## Protein abundance in human NCI-H2030 lung adenocarcinoma cells carrying a control guide RNA (1 to 366 of 6234)

NCI-H2030 is a human non-small cell lung cancer cell line with mesenchymal-like features that expresses little or no CDS1. These cells carried a non-targeting control guide RNA and were the reference for CRISPR knockout of CDS2. CDS2 converts phosphatidic acid to CDP-diacylglycerol, a step in phosphatidylinositol synthesis.

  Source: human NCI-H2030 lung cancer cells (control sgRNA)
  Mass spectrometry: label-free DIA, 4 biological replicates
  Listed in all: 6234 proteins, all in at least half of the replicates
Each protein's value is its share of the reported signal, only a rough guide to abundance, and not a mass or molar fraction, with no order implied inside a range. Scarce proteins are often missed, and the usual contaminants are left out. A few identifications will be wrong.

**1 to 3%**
gene	accession	protein_name
ACTB	P60709	Actin, cytoplasmic 1
GAPDH	P04406	Glyceraldehyde-3-phosphate dehydrogenase
H2AX	P16104	Histone H2AX
H3-3A	P84243	Histone H3.3
H4C1	P62805	Histone H4
HSP90AA1/HSP90AB1	P07900	Heat shock protein HSP 90-alpha
VIM	P08670	Vimentin

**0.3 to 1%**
gene	accession	description
ALDOA	P04075	Fructose-bisphosphate aldolase A
ANXA2	P07355	Annexin A2
BASP1	P80723	Brain acid soluble protein 1
CRIP1	P50238	Cysteine-rich protein 1
EEF1A1/EEF1A1P5	P68104	Elongation factor 1-alpha 1
EEF2	P13639	Elongation factor 2
ENO1	P06733	Alpha-enolase
HNRNPA2B1	P22626	Heterogeneous nuclear ribonucleoproteins A2/B1
HSP90AB1	P08238	Heat shock protein HSP 90-beta
HSPA8	P11142	Heat shock cognate 71 kDa protein
HSPD1	P10809	60 kDa heat shock protein, mitochondrial
HSPE1	P61604	10 kDa heat shock protein, mitochondrial
LDHA	P00338	L-lactate dehydrogenase A chain
LDHB	P07195	L-lactate dehydrogenase B chain
NQO1	P15559	NAD(P)H dehydrogenase [quinone] 1
PFN1	P07737	Profilin-1
PGK1	P00558	Phosphoglycerate kinase 1
PKM	P14618	Pyruvate kinase PKM
PPIA	P62937	Peptidyl-prolyl cis-trans isomerase A
PPIB	P23284	Peptidyl-prolyl cis-trans isomerase B
PRDX1	Q06830	Peroxiredoxin-1
RPS27A/UBA52	P62979	Ubiquitin-ribosomal protein eS31 fusion protein
TPI1	P60174	Triosephosphate isomerase
TUBA4A/TUBA1C/TUBA8	P68366	Tubulin alpha-4A chain
TUBB	P07437	Tubulin beta chain

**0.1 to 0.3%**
symbol	protein_id	protein_name
ACTN1	P12814	Alpha-actinin-1
AHCY	P23526	Adenosylhomocysteinase
AKR1B1	P15121	Aldo-keto reductase family 1 member B1
ANXA1	P04083	Annexin A1
ANXA5	P08758	Annexin A5
ARF3/ARF1	P61204	ADP-ribosylation factor 3
ARHGDIA	P52565	Rho GDP-dissociation inhibitor 1
ATP5F1A	P25705	ATP synthase F(1) complex subunit alpha, mitochondrial
ATP5F1B	P06576	ATP synthase F(1) complex subunit beta, mitochondrial
ATP5MG	O75964	ATP synthase F(0) complex subunit g, mitochondrial
CALM1/CALM2/CALM3	P0DP23	Calmodulin-1
CALR	P27797	Calreticulin
CFL1	P23528	Cofilin-1
CLIC1	O00299	Chloride intracellular channel protein 1
EIF5A	P63241	Eukaryotic translation initiation factor 5A-1
FAU	P62861	Ubiquitin-like FUBI-ribosomal protein eS30 fusion protein
FLNA	P21333	Filamin-A
G6PD	P11413	Glucose-6-phosphate 1-dehydrogenase
GNA12/GNA13	Q03113	Guanine nucleotide-binding protein subunit alpha-12
GPI	P06744	Glucose-6-phosphate isomerase
GSTO1	P78417	Glutathione S-transferase omega-1
H1-2	P16403	Histone H1.2
H2AC21	Q8IUE6	Histone H2A type 2-B
HMGB1	P09429	High mobility group protein B1
HNRNPA1	P09651	Heterogeneous nuclear ribonucleoprotein A1
HNRNPC	P07910	Heterogeneous nuclear ribonucleoproteins C1/C2
HNRNPU	Q00839	Heterogeneous nuclear ribonucleoprotein U
HSP90B1	P14625	Endoplasmin
HSPA1A/HSPA1B	P0DMV8	Heat shock 70 kDa protein 1A
HSPA1L	P34931	Heat shock 70 kDa protein 1-like
HSPA5	P11021	Endoplasmic reticulum chaperone BiP
HSPA9	P38646	Stress-70 protein, mitochondrial
LANCL1	O43813	Glutathione S-transferase LANCL1
LGALS1	P09382	Galectin-1
LMNA/LMNB1/LMNB2	P02545	Prelamin-A/C
MDH1	P40925	Malate dehydrogenase, cytoplasmic
MDH2	P40926	Malate dehydrogenase, mitochondrial
MED12	Q93074	Mediator of RNA polymerase II transcription subunit 12
MIF	P14174	Macrophage migration inhibitory factor
MSN	P26038	Moesin
MTHFD1	P11586	C-1-tetrahydrofolate synthase, cytoplasmic
NCL	P19338	Nucleolin
NME1/NME2	P15531	Nucleoside diphosphate kinase A
NME2P1	O60361	Putative nucleoside diphosphate kinase
NONO	Q15233	Non-POU domain-containing octamer-binding protein
NPM1	P06748	Nucleophosmin
P4HB	P07237	Protein disulfide-isomerase
PA2G4	Q9UQ80	Proliferation-associated protein 2G4
PABPC1	P11940	Polyadenylate-binding protein 1
PCBP1	Q15365	Poly(rC)-binding protein 1
PDIA3	P30101	Protein disulfide-isomerase A3
PDIA6	Q15084	Protein disulfide-isomerase A6
PFN2	P35080	Profilin-2
PGAM1	P18669	Phosphoglycerate mutase 1
PGD	P52209	6-phosphogluconate dehydrogenase, decarboxylating
PHB1	P35232	Prohibitin 1
PIK3C3	Q8NEB9	Phosphatidylinositol 3-kinase catalytic subunit type 3
PRDX2	P32119	Peroxiredoxin-2
PRDX3	P30048	Thioredoxin-dependent peroxide reductase, mitochondrial
PRDX5	P30044	Peroxiredoxin-5, mitochondrial
PRDX6	P30041	Peroxiredoxin-6
PRKCSH	P14314	Glucosidase 2 subunit beta
RAB35	Q15286	Ras-related protein Rab-35
RACK1	P63244	Small ribosomal subunit protein RACK1
RAN	P62826	GTP-binding nuclear protein Ran
RPL10	P27635	Large ribosomal subunit protein uL16
RPL10A	P62906	Large ribosomal subunit protein uL1
RPL12	P30050	Large ribosomal subunit protein uL11
RPL13	P26373	Large ribosomal subunit protein eL13
RPL13A	P40429	Large ribosomal subunit protein uL13
RPL14	P50914	Large ribosomal subunit protein eL14
RPL15	P61313	Large ribosomal subunit protein eL15
RPL17	P18621	Large ribosomal subunit protein uL22
RPL18	Q07020	Large ribosomal subunit protein eL18
RPL19	P84098	Large ribosomal subunit protein eL19
RPL22	P35268	Large ribosomal subunit protein eL22
RPL23	P62829	Large ribosomal subunit protein uL14
RPL23A	P62750	Large ribosomal subunit protein uL23
RPL26/RPL26L1	P61254	Large ribosomal subunit protein uL24
RPL27A	P46776	Large ribosomal subunit protein uL15
RPL29	P47914	Large ribosomal subunit protein eL29
RPL30	P62888	Large ribosomal subunit protein eL30
RPL31	P62899	Large ribosomal subunit protein eL31
RPL32	P62910	Large ribosomal subunit protein eL32
RPL34	P49207	Large ribosomal subunit protein eL34
RPL35	P42766	Large ribosomal subunit protein uL29
RPL4	P36578	Large ribosomal subunit protein uL4
RPL5	P46777	Large ribosomal subunit protein uL18
RPL6	Q02878	Large ribosomal subunit protein eL6
RPL7	P18124	Large ribosomal subunit protein uL30
RPL7A	P62424	Large ribosomal subunit protein eL8
RPL8	P62917	Large ribosomal subunit protein uL2
RPLP0	P05388	Large ribosomal subunit protein uL10
RPS13	P62277	Small ribosomal subunit protein uS15
RPS14	P62263	Small ribosomal subunit protein uS11
RPS15A	P62244	Small ribosomal subunit protein uS8
RPS16	P62249	Small ribosomal subunit protein uS9
RPS18	P62269	Small ribosomal subunit protein uS13
RPS19	P39019	Small ribosomal subunit protein eS19
RPS2	P15880	Small ribosomal subunit protein uS5
RPS25	P62851	Small ribosomal subunit protein eS25
RPS26/RPS26P11	P62854	Small ribosomal subunit protein eS26
RPS27/RPS27L	P42677	Small ribosomal subunit protein eS27
RPS28	P62857	Small ribosomal subunit protein eS28
RPS3	P23396	Small ribosomal subunit protein uS3
RPS3A	P61247	Small ribosomal subunit protein eS1
RPS4X	P62701	Small ribosomal subunit protein eS4, X isoform
RPS6	P62753	Small ribosomal subunit protein eS6
RPS8	P62241	Small ribosomal subunit protein eS8
RPS9	P46781	Small ribosomal subunit protein uS4
RPSA	P08865	Small ribosomal subunit protein uS2
S100A11	P31949	Protein S100-A11
S100A6	P06703	Protein S100-A6
SLC25A3	Q00325	Solute carrier family 25 member 3
SLC25A5	P05141	ADP/ATP translocase 2
SOD1	P00441	Superoxide dismutase [Cu-Zn]
TGM2	P21980	Protein-glutamine gamma-glutamyltransferase 2
TPD52L2	O43399	Tumor protein D54
TPM3	P06753	Tropomyosin alpha-3 chain
TPM4	P67936	Tropomyosin alpha-4 chain
TUBA1C	Q9BQE3	Tubulin alpha-1C chain
TUBA3E/TUBA1C	Q6PEY2	Tubulin alpha-3E chain
TUFM	P49411	Elongation factor Tu, mitochondrial
TXN	P10599	Thioredoxin
YWHAB	P31946	14-3-3 protein beta/alpha
YWHAE	P62258	14-3-3 protein epsilon
YWHAQ	P27348	14-3-3 protein theta
YWHAZ	P63104	14-3-3 protein zeta/delta

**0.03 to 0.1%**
gene	accession	name
AARS1	P49588	Alanine--tRNA ligase, cytoplasmic
ABHD14B	Q96IU4	Putative protein-lysine deacylase ABHD14B
ACLY	P53396	ATP-citrate synthase
ACOT1	Q86TX2	Acyl-coenzyme A thioesterase 1
ACOT13	Q9NPJ3	Acyl-coenzyme A thioesterase 13
ACOT7	O00154	Cytosolic acyl coenzyme A thioester hydrolase
ACTN4	O43707	Alpha-actinin-4
ACTR2	P61160	Actin-related protein 2
ACTR3	P61158	Actin-related protein 3
AHNAK	Q09666	Neuroblast differentiation-associated protein AHNAK
AHSA1	O95433	Activator of 90 kDa heat shock protein ATPase homolog 1
AK2	P54819	Adenylate kinase 2, mitochondrial
ALDH7A1	P49419	Alpha-aminoadipic semialdehyde dehydrogenase
ANP32A	P39687	Acidic leucine-rich nuclear phosphoprotein 32 family member A
APEX1	P27695	DNA repair nuclease/redox regulator APEX1
APRT	P07741	Adenine phosphoribosyltransferase
ARF4	P18085	ADP-ribosylation factor 4
ARPC4	P59998	Actin-related protein 2/3 complex subunit 4
ASPH	Q12797	Aspartyl/asparaginyl beta-hydroxylase
ATP1A1	P05023	Sodium/potassium-transporting ATPase subunit alpha-1
ATP5F1D	P30049	ATP synthase F(1) complex subunit delta, mitochondrial
ATP5PB	P24539	ATP synthase peripheral stalk subunit b, mitochondrial
ATP5PD	O75947	ATP synthase peripheral stalk subunit d, mitochondrial
ATP5PO	P48047	ATP synthase peripheral stalk subunit OSCP, mitochondrial
BLVRB	P30043	Flavin reductase (NADPH)
CALU	O43852	Calumenin
CANX	P27824	Calnexin
CBR1	P16152	Carbonyl reductase [NADPH] 1
CBR3	O75828	Carbonyl reductase [NADPH] 3
CCT2	P78371	T-complex protein 1 subunit beta
CCT3	P49368	T-complex protein 1 subunit gamma
CCT4	P50991	T-complex protein 1 subunit delta
CCT5	P48643	T-complex protein 1 subunit epsilon
CCT6A	P40227	T-complex protein 1 subunit zeta
CCT7	Q99832	T-complex protein 1 subunit eta
CCT8	P50990	T-complex protein 1 subunit theta
CDC37	Q16543	Hsp90 co-chaperone Cdc37
CDC42	P60953	Cell division control protein 42 homolog
CIT	O14578	Citron Rho-interacting kinase
CLTC	Q00610	Clathrin heavy chain 1
COTL1	Q14019	Coactosin-like protein
COX4I1	P13073	Cytochrome c oxidase subunit 4 isoform 1, mitochondrial
CPS1	P31327	Carbamoyl-phosphate synthase [ammonia], mitochondrial
CS	O75390	Citrate synthase, mitochondrial
CSE1L	P55060	Exportin-2
CSTB	P04080	Cystatin-B
CTH	P32929	Cystathionine gamma-lyase
DDTL/DDT	A6NHG4	D-dopachrome decarboxylase-like protein
DDX39B	Q13838	Spliceosome RNA helicase DDX39B
DHX9	Q08211	ATP-dependent RNA helicase A
DLST	P36957	Dihydrolipoyllysine-residue succinyltransferase component of 2-oxoglutarate dehydrogenase complex, mitochondrial
DNAJC11	Q9NVH1	DnaJ homolog subfamily C member 11
DPYSL5	Q9BPU6	Dihydropyrimidinase-related protein 5
DYNC1H1	Q14204	Cytoplasmic dynein 1 heavy chain 1
EEF1B2	P24534	Elongation factor 1-beta
EEF1D	P29692	Elongation factor 1-delta
EIF2S1	P05198	Eukaryotic translation initiation factor 2 subunit 1
EIF2S3	P41091	Eukaryotic translation initiation factor 2 subunit 3
EIF3L	Q9Y262	Eukaryotic translation initiation factor 3 subunit L
EIF4A1	P60842	Eukaryotic initiation factor 4A-I
EIF6	P56537	Eukaryotic translation initiation factor 6
ETFA	P13804	Electron transfer flavoprotein subunit alpha, mitochondrial
ETFB	P38117	Electron transfer flavoprotein subunit beta
EWSR1	Q01844	RNA-binding protein EWS
FBL	P22087	rRNA 2'-O-methyltransferase fibrillarin
FDPS	P14324	Farnesyl pyrophosphate synthase
FKBP1A	P62942	Peptidyl-prolyl cis-trans isomerase FKBP1A
FKBP3	Q00688	Peptidyl-prolyl cis-trans isomerase FKBP3
FKBP4	Q02790	Peptidyl-prolyl cis-trans isomerase FKBP4
FLNB/FLNA/FLNC	O75369	Filamin-B
FSCN1	Q16658	Fascin
FTH1	P02794	Ferritin heavy chain
FUS/TAF15	P35637	RNA-binding protein FUS
GAA	P10253	Lysosomal alpha-glucosidase
GDI2	P50395	Rab GDP dissociation inhibitor beta
GOT2	P00505	Aspartate aminotransferase, mitochondrial
GSR	P00390	Glutathione reductase, mitochondrial
GSS	P48637	Glutathione synthetase
H1-4	P10412	Histone H1.4
H2AZ1/H2AZ2	P0C0S5	Histone H2A.Z
H3-7	Q5TEC6	Histone H3-7
HADHA	P40939	Trifunctional enzyme subunit alpha, mitochondrial
HADHB	P55084	Trifunctional enzyme subunit beta, mitochondrial
HDAC7	Q8WUI4	Histone deacetylase 7
HDGF	P51858	Hepatoma-derived growth factor
HINT1	P49773	Adenosine 5'-monophosphoramidase HINT1
HM13	Q8TCT9	Signal peptide peptidase
HMGA1	P17096	High mobility group protein HMG-I/HMG-Y
HNRNPD	Q14103	Heterogeneous nuclear ribonucleoprotein D0
HNRNPL	P14866	Heterogeneous nuclear ribonucleoprotein L
HNRNPM	P52272	Heterogeneous nuclear ribonucleoprotein M
HNRNPR/SYNCRIP	O43390	Heterogeneous nuclear ribonucleoprotein R
HSPA4	P34932	Heat shock 70 kDa protein 4
HSPB1	P04792	Heat shock protein beta-1
IDH1	O75874	Isocitrate dehydrogenase [NADP] cytoplasmic
ILF3	Q12906	Interleukin enhancer-binding factor 3
IQGAP1	P46940	Ras GTPase-activating-like protein IQGAP1
ISYNA1	Q9NPH2	Inositol-3-phosphate synthase 1
ITGB1	P05556	Integrin beta-1
KARS1	Q15046	Lysine--tRNA ligase
KHSRP	Q92945	Far upstream element-binding protein 2
KPNB1	Q14974	Importin subunit beta-1
KRT18	P05783	Keratin, type I cytoskeletal 18
KRT8	P05787	Keratin, type II cytoskeletal 8
LASP1	Q14847	LIM and SH3 domain protein 1
LMNB1	P20700	Lamin-B1
LRPPRC	P42704	Leucine-rich PPR motif-containing protein, mitochondrial
MACROH2A1/MACROH2A2	O75367	Core histone macro-H2A.1
MARCKS	P29966	Myristoylated alanine-rich C-kinase substrate
MARS1	P56192	Methionine--tRNA ligase, cytoplasmic
MT-CO2	P00403	Cytochrome c oxidase subunit 2
MT2A/MT1G/MT1X	P02795	Metallothionein-2
MYH9	P35579	Myosin-9
MYL6	P60660	Myosin light polypeptide 6
MYL9	P24844	Myosin regulatory light polypeptide 9
MYOF	Q9NZM1	Myoferlin
NAA10	P41227	N-alpha-acetyltransferase 10
NACA	E9PAV3	Nascent polypeptide-associated complex subunit alpha, muscle-specific form
NARS1	O43776	Asparagine--tRNA ligase, cytoplasmic
NEDD8	Q15843	Ubiquitin-like protein NEDD8
NMES1	Q9C002	Normal mucosa of esophagus-specific gene 1 protein
NUP88	Q99567	Nuclear pore complex protein Nup88
PARK7	Q99497	Parkinson disease protein 7
PCBP2	Q15366	Poly(rC)-binding protein 2
PCBP3/PCBP1/PCBP2	P57721	Poly(rC)-binding protein 3
PCNA	P12004	Proliferating cell nuclear antigen
PDIA4	P13667	Protein disulfide-isomerase A4
PFKM/PFKL/PFKP	P08237	ATP-dependent 6-phosphofructokinase, muscle type
PFKP	Q01813	ATP-dependent 6-phosphofructokinase, platelet type
PHB2	Q99623	Prohibitin-2
PIAS4	Q8N2W9	E3 SUMO-protein ligase PIAS4
PLIN3	O60664	Perilipin-3
PLS3	P13797	Plastin-3
PNP	P00491	Purine nucleoside phosphorylase
POLD1	P28340	DNA polymerase delta catalytic subunit
PPP2R1A	P30153	Serine/threonine-protein phosphatase 2A 65 kDa regulatory subunit A alpha isoform
PRKDC	P78527	DNA-dependent protein kinase catalytic subunit
PSMA1	P25786	Proteasome subunit alpha type-1
PSMA4	P25789	Proteasome subunit alpha type-4
PSMA6	P60900	Proteasome subunit alpha type-6
PSMA7	O14818	Proteasome subunit alpha type-7
PSMB1	P20618	Proteasome subunit beta type-1
PSME1	Q06323	Proteasome activator complex subunit 1
PTGES3	Q15185	Prostaglandin E synthase 3
PTMS	P20962	Parathymosin
RAB1A	P62820	Ras-related protein Rab-1A
RAB5A/RAB5C/RAB5B	P20339	Ras-related protein Rab-5A
RAC2/RAC3/RAC1	P15153	Ras-related C3 botulinum toxin substrate 2
RANBP1	P43487	Ran-specific GTPase-activating protein
RBMX/RBMXL1	P38159	RNA-binding motif protein, X chromosome
RPL18A	Q02543	Large ribosomal subunit protein eL20
RPL21	P46778	Large ribosomal subunit protein eL21
RPL24	P83731	Large ribosomal subunit protein eL24
RPL27	P61353	Large ribosomal subunit protein eL27
RPL3	P39023	Large ribosomal subunit protein uL3
RPL35A	P18077	Large ribosomal subunit protein eL33
RPL36	Q9Y3U8	Large ribosomal subunit protein eL36
RPL36A	P83881	Large ribosomal subunit protein eL42
RPL38	P63173	Large ribosomal subunit protein eL38
RPL9	P32969	Large ribosomal subunit protein uL6
RPS11	P62280	Small ribosomal subunit protein uS17
RPS12	P25398	Small ribosomal subunit protein eS12
RPS17	P08708	Small ribosomal subunit protein eS17
RPS20	P60866	Small ribosomal subunit protein uS10
RPS21	P63220	Small ribosomal subunit protein eS21
RPS23	P62266	Small ribosomal subunit protein uS12
RPS5	P46782	Small ribosomal subunit protein uS7
RPS7	P62081	Small ribosomal subunit protein eS7
RUVBL1	Q9Y265	RuvB-like 1
RUVBL2	Q9Y230	RuvB-like 2
SEPTIN9	Q9UHD8	Septin-9
SERPINB6	P35237	Serpin B6
SET	Q01105	Protein SET
SFN	P31947	14-3-3 protein sigma
SHMT2	P34897	Serine hydroxymethyltransferase, mitochondrial
SNRPD2	P62316	Small nuclear ribonucleoprotein Sm D2
SNRPGP15/SNRPG	A8MWD9	Putative small nuclear ribonucleoprotein G-like protein 15
SQOR	Q9Y6N5	Sulfide:quinone oxidoreductase, mitochondrial
SRSF1	Q07955	Serine/arginine-rich splicing factor 1
SRSF3	P84103	Serine/arginine-rich splicing factor 3
STIP1	P31948	Stress-induced-phosphoprotein 1
STMN1	P16949	Stathmin
SUB1	P53999	Activated RNA polymerase II transcriptional coactivator p15
SUMO3/SUMO2	P55854	Small ubiquitin-related modifier 3
SYNCRIP	O60506	Heterogeneous nuclear ribonucleoprotein Q
TALDO1	P37837	Transaldolase
TBCA	O75347	Tubulin-specific chaperone A
TFRC	P02786	Transferrin receptor protein 1
TMEM109	Q9BVC6	Voltage-gated monoatomic cation channel TMEM109
TPM1	P09493	Tropomyosin alpha-1 chain
TRAP1	Q12931	Heat shock protein 75 kDa, mitochondrial
TRIM28	Q13263	Transcription intermediary factor 1-beta
TXNDC17	Q9BRA2	Thioredoxin domain-containing protein 17
TXNDC5	Q8NBS9	Thioredoxin domain-containing protein 5
UBE2V1/UBE2V2	Q13404	Ubiquitin-conjugating enzyme E2 variant 1
UCHL1	P09936	Ubiquitin carboxyl-terminal hydrolase isozyme L1
VAT1	Q99536	Synaptic vesicle membrane protein VAT-1 homolog
VCL	P18206	Vinculin
VCP	P55072	Transitional endoplasmic reticulum ATPase
VDAC1	P21796	Non-selective voltage-gated ion channel VDAC1
VDAC2	P45880	Non-selective voltage-gated ion channel VDAC2
XPNPEP3	Q9NQH7	Xaa-Pro aminopeptidase 3
XRCC5	P13010	X-ray repair cross-complementing protein 5
XRCC6	P12956	X-ray repair cross-complementing protein 6
YBX1	P67809	Y-box-binding protein 1
YWHAG	P61981	14-3-3 protein gamma

Vimentin is among the most abundant proteins, in keeping with the mesenchymal character of this line. The detoxifying enzyme NQO1 ranks unusually high, as is typical of lung cancer lines with active NRF2 signalling.